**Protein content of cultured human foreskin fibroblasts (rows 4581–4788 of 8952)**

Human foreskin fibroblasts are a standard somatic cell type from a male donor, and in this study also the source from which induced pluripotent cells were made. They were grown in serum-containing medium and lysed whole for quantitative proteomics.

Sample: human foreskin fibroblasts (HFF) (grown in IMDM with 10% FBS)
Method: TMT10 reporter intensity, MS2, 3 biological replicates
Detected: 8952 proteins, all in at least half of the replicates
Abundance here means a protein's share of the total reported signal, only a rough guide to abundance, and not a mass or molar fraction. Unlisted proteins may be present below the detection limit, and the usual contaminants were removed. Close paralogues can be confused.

rank,symbol,protein id,protein,abundance (ppm)
4581,MRPL4,Q9BYD3,Large ribosomal subunit protein uL4m,42
4582,PHRF1,Q9P1Y6,PHD and RING finger domain-containing protein 1,42
4583,SDSL,Q96GA7,Serine dehydratase-like,42
4584,REXO4,Q9GZR2,RNA exonuclease 4,42
4585,NCOA2,Q15596,Nuclear receptor coactivator 2,42
4586,NYNRIN,Q9P2P1,Protein NYNRIN,42
4587,CARHSP1,Q9Y2V2,Calcium-regulated heat-stable protein 1,42
4588,PRAG1,Q86YV5,Inactive tyrosine-protein kinase PRAG1,42
4589,GLI2,P10070,Zinc finger protein GLI2,42
4590,ANKZF1,Q9H8Y5,tRNA endonuclease ANKZF1,42
4591,TMED4,Q7Z7H5,Transmembrane emp24 domain-containing protein 4,42
4592,IDH3G,P51553,"Isocitrate dehydrogenase [NAD] subunit gamma, mitochondrial",41
4593,WDR45,Q9Y484,WD repeat domain phosphoinositide-interacting protein 4,41
4594,CTNNAL1,Q9UBT7,Alpha-catulin,41
4595,TAP2,Q03519,Antigen peptide transporter 2,41
4596,CNOT11,Q9UKZ1,CCR4-NOT transcription complex subunit 11,41
4597,CDH1,P12830,Cadherin-1,41
4598,NT5DC3,Q86UY8,5'-nucleotidase domain-containing protein 3,41
4599,JCAD,Q9P266,Junctional cadherin 5-associated protein,41
4600,MRPL49,Q13405,Large ribosomal subunit protein mL49,41
4601,ZHX2,Q9Y6X8,Zinc fingers and homeoboxes protein 2,41
4602,MRPS16,Q9Y3D3,Small ribosomal subunit protein bS16m,41
4603,SDF2L1,Q9HCN8,Stromal cell-derived factor 2-like protein 1,41
4604,PRKRIP1,Q9H875,PRKR-interacting protein 1,41
4605,SGPP1,Q9BX95,Sphingosine-1-phosphate phosphatase 1,41
4606,RANBP9,Q96S59,Ran-binding protein 9,41
4607,TMX4,Q9H1E5,Thioredoxin-related transmembrane protein 4,41
4608,CHPF2,Q9P2E5,Chondroitin sulfate glucuronyltransferase,41
4609,GNB4,Q9HAV0,Guanine nucleotide-binding protein subunit beta-4,41
4610,GATB,O75879,"Glutamyl-tRNA(Gln) amidotransferase subunit B, mitochondrial",41
4611,STX16,O14662,Syntaxin-16,41
4612,ZNF516,Q92618,Zinc finger protein 516,41
4613,GALNT5,Q7Z7M9,Polypeptide N-acetylgalactosaminyltransferase 5,41
4614,SBF2,Q86WG5,Myotubularin-related protein 13,41
4615,ABI1,Q8IZP0,Abl interactor 1,41
4616,SIK3,Q9Y2K2,Serine/threonine-protein kinase SIK3,41
4617,MRPL14,Q6P1L8,Large ribosomal subunit protein uL14m,41
4618,TST,Q16762,Thiosulfate sulfurtransferase,41
4619,NECAP2,Q9NVZ3,Adaptin ear-binding coat-associated protein 2,41
4620,SLC38A1,Q9H2H9,Sodium-coupled neutral amino acid symporter 1,41
4621,TNIK,Q9UKE5,TRAF2 and NCK-interacting protein kinase,41
4622,DAAM1,Q9Y4D1,Disheveled-associated activator of morphogenesis 1,41
4623,BECN1,Q14457,Beclin-1,41
4624,UFC1,Q9Y3C8,Ubiquitin-fold modifier-conjugating enzyme 1,41
4625,LLGL2,Q6P1M3,LLGL scribble cell polarity complex component 2,41
4626,EARS2,Q5JPH6,"Nondiscriminating glutamyl-tRNA synthetase EARS2, mitochondrial",41
4627,HSD17B2,P37059,17-beta-hydroxysteroid dehydrogenase type 2,41
4628,RING1,Q06587,E3 ubiquitin-protein ligase RING1,41
4629,CDK5,Q00535,Cyclin-dependent kinase 5,41
4630,SERINC3,Q13530,Serine incorporator 3,41
4631,RRP36,Q96EU6,Ribosomal RNA processing protein 36 homolog,41
4632,PDXP,Q96GD0,Chronophin,41
4633,CYTH2,Q99418,Cytohesin-2,41
4634,NOP10,Q9NPE3,H/ACA ribonucleoprotein complex subunit 3,41
4635,SLC20A1,Q8WUM9,Sodium-dependent phosphate transporter 1,41
4636,HLA-C,P10321,"HLA class I histocompatibility antigen, C alpha chain",41
4637,ORMDL2,Q53FV1,ORM1-like protein 2,41
4638,GOLT1B,Q9Y3E0,Vesicle transport protein GOT1B,41
4639,TMEM30A,Q9NV96,Cell cycle control protein 50A,41
4640,SLU7,O95391,Pre-mRNA-splicing factor SLU7,41
4641,COX7A2,P14406,"Cytochrome c oxidase subunit 7A2, mitochondrial",41
4642,THBS2,P35442,Thrombospondin-2,41
4643,FXN,Q16595,"Frataxin, mitochondrial",41
4644,NUDT16L1,Q9BRJ7,Tudor-interacting repair regulator protein,41
4645,ISG15,P05161,Ubiquitin-like protein ISG15,41
4646,NECAP1,Q8NC96,Adaptin ear-binding coat-associated protein 1,41
4647,OTUD6B,Q8N6M0,Deubiquitinase OTUD6B,41
4648,CYB5R2,Q6BCY4,NADH-cytochrome b5 reductase 2,41
4649,PARP14,Q460N5,Protein mono-ADP-ribosyltransferase PARP14,41
4650,RMC1,Q96DM3,Regulator of MON1-CCZ1 complex,40
4651,PRPS2,P11908,Ribose-phosphate pyrophosphokinase 2,40
4652,RTN1,Q16799,Reticulon-1,40
4653,PGPEP1,Q9NXJ5,Pyroglutamyl-peptidase 1,40
4654,DPAGT1,Q9H3H5,UDP-N-acetylglucosamine--dolichyl-phosphate N-acetylglucosaminephosphotransferase,40
4655,SMIM20,Q8N5G0,Small integral membrane protein 20,40
4656,RBM7,Q9Y580,RNA-binding protein 7,40
4657,PCGF6,Q9BYE7,Polycomb group RING finger protein 6,40
4658,GTF3C5,Q9Y5Q8,General transcription factor 3C polypeptide 5,40
4659,SDF2,Q99470,Stromal cell-derived factor 2,40
4660,UBL7,Q96S82,Ubiquitin-like protein 7,40
4661,KSR1,Q8IVT5,Kinase suppressor of Ras 1,40
4662,ATPAF1,Q5TC12,ATP synthase mitochondrial F1 complex assembly factor 1,40
4663,PLTP,P55058,Phospholipid transfer protein,40
4664,EXOSC6,Q5RKV6,Exosome complex component MTR3,40
4665,NTHL1,P78549,Endonuclease III-like protein 1,40
4666,COA7,Q96BR5,Cytochrome c oxidase assembly factor 7,40
4667,GOLGA7,Q7Z5G4,Golgin subfamily A member 7,40
4668,MBD4,O95243,Methyl-CpG-binding domain protein 4,40
4669,GK/GK3,P32189,Glycerol kinase,40
4670,PLXNB1,O43157,Plexin-B1,40
4671,TYMS,P04818,Thymidylate synthase,40
4672,WDR74,Q6RFH5,WD repeat-containing protein 74,40
4673,NDUFA11,Q86Y39,NADH dehydrogenase [ubiquinone] 1 alpha subcomplex subunit 11,40
4674,NUDT9,Q9BW91,"ADP-ribose pyrophosphatase, mitochondrial",40
4675,RALGAPA2,Q2PPJ7,Ral GTPase-activating protein subunit alpha-2,40
4676,LIMK1,P53667,LIM domain kinase 1,40
4677,YIF1B,Q5BJH7,Protein YIF1B,40
4678,RPS29,P62273,Small ribosomal subunit protein uS14,40
4679,GAP43,P17677,Neuromodulin,40
4680,SCML2,Q9UQR0,Sex comb on midleg-like protein 2,40
4681,HINT2,Q9BX68,Adenosine 5'-monophosphoramidase HINT2,40
4682,COL14A1,Q05707,Collagen alpha-1(XIV) chain,40
4683,THAP12,O43422,52 kDa repressor of the inhibitor of the protein kinase,40
4684,TMCO1,Q9UM00,Calcium load-activated calcium channel,40
4685,TYW3,Q6IPR3,tRNA wybutosine-synthesizing protein 3 homolog,40
4686,MBD2,Q9UBB5,Methyl-CpG-binding domain protein 2,40
4687,STXBP5,Q5T5C0,Syntaxin-binding protein 5,40
4688,RMND1,Q9NWS8,Required for meiotic nuclear division protein 1 homolog,40
4689,NPM3,O75607,Nucleoplasmin-3,40
4690,RPIA,P49247,Ribose-5-phosphate isomerase,40
4691,PEX3,P56589,Peroxisomal biogenesis factor 3,40
4692,IDUA,P35475,Alpha-L-iduronidase,40
4693,ATP5F1E/ATP5F1EP2,P56381,"ATP synthase F(1) complex subunit epsilon, mitochondrial",40
4694,MGST1,P10620,Microsomal glutathione S-transferase 1,40
4695,GTF2E2,P29084,Transcription initiation factor IIE subunit beta,40
4696,MRPS10,P82664,Small ribosomal subunit protein uS10m,40
4697,ZNF219,Q9P2Y4,Zinc finger protein 219,40
4698,THSD4,Q6ZMP0,Thrombospondin type-1 domain-containing protein 4,40
4699,ACSS3,Q9H6R3,"Acyl-CoA synthetase short-chain family member 3, mitochondrial",40
4700,ADGRL2,O95490,Adhesion G protein-coupled receptor L2,40
4701,AGPAT5,Q9NUQ2,1-acyl-sn-glycerol-3-phosphate acyltransferase epsilon,40
4702,RASSF2,P50749,Ras association domain-containing protein 2,40
4703,MYCBP,Q99417,c-Myc-binding protein,40
4704,COQ8B,Q96D53,"Atypical kinase COQ8B, mitochondrial",40
4705,ALDOB,P05062,Fructose-bisphosphate aldolase B,40
4706,DTNA,Q9Y4J8,Dystrobrevin alpha,40
4707,WDFY3,Q8IZQ1,WD repeat and FYVE domain-containing protein 3,40
4708,BCS1L,Q9Y276,Mitochondrial chaperone BCS1,40
4709,SHARPIN,Q9H0F6,Sharpin,40
4710,CLEC16A,Q2KHT3,Protein CLEC16A,40
4711,EDEM3,Q9BZQ6,ER degradation-enhancing alpha-mannosidase-like protein 3,40
4712,CXXC1,Q9P0U4,CXXC-type zinc finger protein 1,40
4713,DIP2C,Q9Y2E4,Disco-interacting protein 2 homolog C,40
4714,N4BP2,Q86UW6,NEDD4-binding protein 2,40
4715,CAVIN2,O95810,Caveolae-associated protein 2,40
4716,NUDT1,P36639,Oxidized purine nucleoside triphosphate hydrolase,40
4717,PRELP,P51888,Prolargin,40
4718,POLR2L,P62875,"DNA-directed RNA polymerases I, II, and III subunit RPABC5",40
4719,NHEJ1,Q9H9Q4,Non-homologous end-joining factor 1,40
4720,CDON,Q4KMG0,Cell adhesion molecule-related/down-regulated by oncogenes,39
4721,HIRIP3,Q9BW71,HIRA-interacting protein 3,39
4722,PHYH,O14832,"Phytanoyl-CoA dioxygenase, peroxisomal",39
4723,RBM42,Q9BTD8,RNA-binding protein 42,39
4724,MAP1LC3B/MAP1LC3B2,Q9GZQ8,Microtubule-associated protein 1 light chain 3 beta,39
4725,RIMKLB,Q9ULI2,Beta-citrylglutamate synthase B,39
4726,PRKD2,Q9BZL6,Serine/threonine-protein kinase D2,39
4727,SETD1A,O15047,Histone-lysine N-methyltransferase SETD1A,39
4728,MBD1,Q9UIS9,Methyl-CpG-binding domain protein 1,39
4729,ECT2,Q9H8V3,Protein ECT2,39
4730,PTEN,P60484,"Phosphatidylinositol 3,4,5-trisphosphate 3-phosphatase and dual-specificity protein phosphatase PTEN",39
4731,RNF113A,O15541,E3 ubiquitin-protein ligase RNF113A,39
4732,FANCL,Q9NW38,E3 ubiquitin-protein ligase FANCL,39
4733,CTBS,Q01459,Di-N-acetylchitobiase,39
4734,SPG21,Q9NZD8,Maspardin,39
4735,GTF2E1,P29083,General transcription factor IIE subunit 1,39
4736,BUD13,Q9BRD0,BUD13 homolog,39
4737,AURKB,Q96GD4,Aurora kinase B,39
4738,ZGPAT,Q8N5A5,Zinc finger CCCH-type with G patch domain-containing protein,39
4739,PPOX,P50336,Protoporphyrinogen oxidase,39
4740,TMCO3,Q6UWJ1,Transmembrane and coiled-coil domain-containing protein 3,39
4741,RAB8B,Q92930,Ras-related protein Rab-8B,39
4742,TIMM23/TIMM23B,O14925,Mitochondrial import inner membrane translocase subunit Tim23,39
4743,SORT1,Q99523,Sortilin,39
4744,MEN1,O00255,Menin,39
4745,PIK3R1,P27986,Phosphatidylinositol 3-kinase regulatory subunit alpha,39
4746,RALGAPB,Q86X10,Ral GTPase-activating protein subunit beta,39
4747,KDM2A,Q9Y2K7,Lysine-specific demethylase 2A,39
4748,TUBA1B,P68363,Tubulin alpha-1B chain,39
4749,OXTR,P30559,Oxytocin receptor,39
4750,TOP3B,O95985,DNA topoisomerase 3-beta-1,39
4751,GRAMD2B,Q96HH9,GRAM domain-containing protein 2B,39
4752,ACP2,P11117,Lysosomal acid phosphatase,39
4753,NSMAF,Q92636,Protein FAN,39
4754,IFITM3,Q01628,Interferon-induced transmembrane protein 3,39
4755,POLR2H,P52434,"DNA-directed RNA polymerases I, II, and III subunit RPABC3",39
4756,RTN4,F8W914,Reticulon,39
4757,AFF1,P51825,AF4/FMR2 family member 1,39
4758,CRIP1,P50238,Cysteine-rich protein 1,39
4759,RPAP1,Q9BWH6,RNA polymerase II-associated protein 1,39
4760,KYAT1,Q16773,Kynurenine--oxoglutarate transaminase 1,39
4761,ATG13,O75143,Autophagy-related protein 13,39
4762,ZFC3H1,O60293,Zinc finger C3H1 domain-containing protein,39
4763,PPIL3,Q9H2H8,Peptidyl-prolyl cis-trans isomerase-like 3,39
4764,MVK,Q03426,Mevalonate kinase,39
4765,CNPY4,Q8N129,Protein canopy homolog 4,39
4766,EHHADH,Q08426,Peroxisomal bifunctional enzyme,39
4767,ZNRD2,O60232,Protein ZNRD2,39
4768,HPS6,Q86YV9,BLOC-2 complex member HPS6,39
4769,SRSF10,O75494,Serine/arginine-rich splicing factor 10,39
4770,SUOX,P51687,"Sulfite oxidase, mitochondrial",39
4771,LAD1,O00515,Ladinin-1,39
4772,COL4A5,P29400,Collagen alpha-5(IV) chain,39
4773,AMOTL2,Q9Y2J4,Angiomotin-like protein 2,39
4774,USP13,Q92995,Ubiquitin carboxyl-terminal hydrolase 13,38
4775,NGDN,Q8NEJ9,Neuroguidin,38
4776,CNOT8,Q9UFF9,CCR4-NOT transcription complex subunit 8,38
4777,AGPAT1,Q99943,1-acyl-sn-glycerol-3-phosphate acyltransferase alpha,38
4778,PGAP1,Q75T13,GPI inositol-deacylase,38
4779,WDR91,A4D1P6,WD repeat-containing protein 91,38
4780,DCTPP1,Q9H773,dCTP pyrophosphatase 1,38
4781,PVR,P15151,Poliovirus receptor,38
4782,ZNF512B,Q96KM6,Zinc finger protein 512B,38
4783,INTS8,Q75QN2,Integrator complex subunit 8,38
4784,MMAB,Q96EY8,Corrinoid adenosyltransferase MMAB,38
4785,FERMT1,Q9BQL6,Fermitin family homolog 1,38
4786,CDA,P32320,Cytidine deaminase,38
4787,SP1,P08047,Transcription factor Sp1,38
4788,MROH1,Q8NDA8,Maestro heat-like repeat-containing protein family member 1,38